Title: Callithrix jacchus SRSF7 (Serine/arginine-rich splicing factor 7 isoform 2)

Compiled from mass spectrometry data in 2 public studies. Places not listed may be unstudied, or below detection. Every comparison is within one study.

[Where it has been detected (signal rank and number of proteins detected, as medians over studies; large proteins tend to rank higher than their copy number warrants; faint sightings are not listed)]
testis [no. 430 of 2500 (1 study)]
testicular peritubular cells [no. 910 of 2200 (1 study)]

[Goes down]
immortalized marmoset testicular peritubular cells (iMKTPC) in culture | bleomycin (25 µg/ml, 24 h, analysed after 10 days) vs DMSO vehicle | 1.7x (n=4)